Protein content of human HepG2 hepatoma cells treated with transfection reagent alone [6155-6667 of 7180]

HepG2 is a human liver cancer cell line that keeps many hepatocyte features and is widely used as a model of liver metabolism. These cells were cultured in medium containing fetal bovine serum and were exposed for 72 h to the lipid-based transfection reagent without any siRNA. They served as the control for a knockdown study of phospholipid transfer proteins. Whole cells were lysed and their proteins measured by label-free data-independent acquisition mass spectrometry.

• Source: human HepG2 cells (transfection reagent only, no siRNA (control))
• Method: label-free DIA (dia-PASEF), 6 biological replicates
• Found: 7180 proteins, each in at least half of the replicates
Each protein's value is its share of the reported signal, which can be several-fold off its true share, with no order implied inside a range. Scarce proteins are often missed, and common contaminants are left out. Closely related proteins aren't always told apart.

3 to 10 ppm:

• ABCC10
• ABCC3
• ABCC6
• ABHD13
• ABHD15
• ABHD18
• ABHD5
• ABHD6
• ABL2
• ADA
• ADAP1
• ADCK1
• ADCY6
• ADGRA3
• ADSS1
• AFF1
• AGAP1
• AHCYL2
• AKAP10
• AKTIP
• ALDH1L2
• ALDH3B1
• AMD1
• AMMECR1L
• AMOTL2
• ANAPC10
• ANGEL1
• ANGEL2
• ANKRD13A
• ANKRD39
• ANTXR2
• ANXA9
• AP1S3
• AP4E1
• APC
• APOA5
• APPL2
• ARFGEF3
• ARHGAP11A
• ARHGAP21
• ARHGAP29
• ARHGEF11
• ARID4A
• ARL8A
• ARMC5
• ARNT
• ARVCF
• ASB9
• ASXL1
• ATAD5
• ATF6
• ATG2A
• ATP13A2
• ATXN7
• AXIN2
• B4GALT2
• B4GALT5
• BCAS3
• BCL6
• BECN1
• BIN3
• BIRC2
• BIRC5
• BLOC1S1
• BLOC1S4
• BNIP2
• BORCS6
• BPIFB2
• BRPF1
• BRWD1
• C11orf52
• C12orf57
• C14orf119
• C17orf75
• C18orf32
• C1QTNF3
• C6orf89
• CABIN1
• CADPS2
• CALCOCO1
• CASP10
• CASP8AP2
• CCDC106
• CCN1
• CCNL1
• CDAN1
• CDC25C
• CDC42BPA
• CDHR2
• CDK17
• CDKN1B
• CDY1
• CEBPG
• CENPH
• CENPO
• CENPP
• CEP20
• CEP250
• CEP350
• CEP41
• CEP55
• CETN3
• CFAP410
• CHAC2
• CHD6
• CHD9
• CHML
• CHSY1
• CIZ1
• CLCN6
• CLDND1
• CLEC16A
• CLK1
• CLN6
• CLSPN
• CNNM4
• COMMD10
• COMMD7
• COQ8B
• CRADD
• CRYBG3
• CSNK1E
• CSRP2
• CTDSPL
• CTHRC1
• CYB5R4
• DCAF4
• DCBLD2
• DDR1
• DDX59
• DENND5B
• DENND6A
• DGKE
• DHRSX
• DIP2A
• DLX6
• DMGDH
• DMXL1
• DNM3
• DOCK5
• DTD2
• DXO
• E2F4
• EEF1AKMT4
• ELP4
• EML3
• ENOSF1
• EPB41L4B
• EPC2
• ERCC6
• ERICH1
• ERP27
• ESAM
• ESCO1
• ESCO2
• ETNK1
• EVPL
• EXT1
• F13A1
• FAM118A
• FBH1
• FBXL18
• FBXW8
• FBXW9
• FCHO2
• FEM1B
• FGD4
• FHIP1B
• FHIT
• FIG4
• FOXRED2
• FREM1
• FRK
• FRYL
• FUNDC1
• FUT6
• GALNT10
• GATAD1
• GBP2
• GCNT3
• GET1
• GGNBP2
• GGT7
• GID4
• GLRX2
• GMCL1
• GMEB1
• GNPTAB
• GPBP1L1
• GRAMD4
• GTPBP2
• GZF1
• HACD1
• HAUS1
• HAUS2
• HAUS3
• HAUS7
• HDDC3
• HERC1
• HERC2
• HERPUD2
• HGFAC
• HHEX
• HLCS
• HLF
• HMGN4
• HMGXB4
• HOGA1
• HOOK2
• HPS3
• HUS1
• ICE1
• ICE2
• IFFO2
• IFIT5
• IFRD1
• INIP
• INPP5B
• IRAK1
• IRS1
• ITGB4
• ITIH5
• KALRN
• KAZN
• KBTBD8
• KCTD10
• KCTD18
• KCTD2
• KCTD20
• KCTD9
• KDELR1
• KDM2B
• KDM5A
• KDM5B
• KDM6A
• KIAA1191
• KIFC3
• KLHDC3
• KLHL22
• KLHL25
• KLHL9
• KMT2B
• L1RE1
• LCAT
• LCMT2
• LDLRAP1
• LGR4
• LHPP
• LIAS
• LIMD1
• LIME1
• LPCAT4
• LPIN1
• LPIN3
• LRG1
• LRP6
• LRRC42
• LYSMD3
• LZTR1
• MAN2B2
• MAP3K1
• MAPT
• MASTL
• MAU2
• MBL2
• MED22
• MED29
• MED30
• MIB1
• MINK1
• MIS18BP1
• MIXL1
• MMS22L
• MRFAP1
• MRM2
• MRTFA
• MSANTD2
• MSL2
• MTMR4
• MTSS1
• MUL1
• MUS81
• MVB12A
• MYO1A
• MYO5A
• MYO9B
• NAAA
• NAGS
• NARF
• NBR1
• NEIL2
• NEO1
• NEXN
• NF1
• NFKBIL1
• NIPA1
• NKIRAS1
• NME3
• NMNAT3
• NMRAL1
• NOMO2
• NR2C2AP
• NR2F2
• NR6A1
• NRP1
• NSUN3
• NUDT15
• ODF2
• OGG1
• OTUD5
• PAAT
• PALLD
• PAN3
• PANK1
• PANK3
• PASK
• PCK1
• PCSK6
• PEX6
• PGK2
• PHAF1
• PHETA1
• PHLDA3
• PHLDB3
• PHYHD1
• PIAS4
• PIK3R1
• PIKFYVE
• PLD6
• PLEKHA3
• PLEKHA8
• PLEKHJ1
• POGK
• POLR3H
• POMK
• PROSER1
• PRPF18
• PRR5
• PSEN1
• PTAR1
• PTBP2
• PTER
• PTGR2
• PTPN9
• PTPRU
• PUSL1
• PWWP2A
• R3HDM1
• RAB11FIP5
• RAB28
• RAB3A
• RAB6C
• RAD54L2
• RALGAPA2
• RASAL2
• RASGRF2
• RASSF4
• RBL1
• RBM47
• RBM4B
• RC3H1
• RFX7
• RIC1
• RIMOC1
• RIN1
• RIPK2
• RIPOR1
• RLF
• RMC1
• RMDN2
• RNF128
• RNF169
• RNF170
• RNF25
• RPS6KC1
• RRN3
• RSBN1
• RTEL1
• RTL8C
• RXRA
• S100A10
• SASH1
• SASS6
• SCRN2
• SELENOO
• SEMA6A
• SENP6
• SERPINA11
• SERPINB8
• SERPINI1
• SETDB1
• SIDT2
• SIPA1
• SLC16A10
• SLC25A21
• SLC25A26
• SLC25A32
• SLC25A44
• SLC25A46
• SLC26A2
• SLC2A10
• SLC2A4
• SLC2A6
• SLC30A5
• SLC30A6
• SLC35D2
• SLC41A3
• SLC9A1
• SLC9B2
• SLCO2B1
• SLCO4C1
• SMPDL3B
• SNAPC4
• SNRNP48
• SNX10
• SNX24
• SNX7
• SP140L
• SP5
• SPAG1
• SPDL1
• SPECC1
• SPG11
• SPOCK2
• SSX2IP
• ST3GAL2
• ST6GALNAC4
• ST7
• STARD3
• STK10
• STK32C
• STK38L
• STYX
• SUPT20H
• TAB3
• TADA2B
• TAF1A
• TAF1B
• TANC1
• TAPT1
• TATDN2
• TBC1D10A
• TBCEL
• TCEANC2
• TCF12
• TECPR2
• TFDP1
• TFR2
• TIMM10B
• TINAGL1
• TINF2
• TMBIM6
• TMC6
• TMEM186
• TMEM222
• TMEM259
• TMEM39A
• TMEM62
• TMUB2
• TNFRSF21
• TPCN1
• TRADD
• TRAF4
• TRAPPC5
• TRAPPC9
• TRIM14
• TRIM32
• TRIM41
• TRIO
• TRMT10A
• TRMT13
• TSC1
• TSC2
• TTC39B
• TTF2
• TTI2
• TVP23B
• TXNIP
• UBASH3B
• UBE2F
• UBN1
• UBXN6
• UPF3A
• URGCP
• USP1
• USP25
• VAMP2
• VPS37B
• VPS50
• WDSUB1
• WRN
• XBP1
• XRCC3
• YIPF1
• ZBTB14
• ZBTB2
• ZBTB21
• ZBTB33
• ZBTB40
• ZEB1
• ZFP36L1
• ZFPM1
• ZFYVE19
• ZFYVE26
• ZHX3
• ZKSCAN4
• ZNF121
• ZNF146
• ZNF574
• ZNF655
• ZNF691
• ZNF800
• ZSCAN12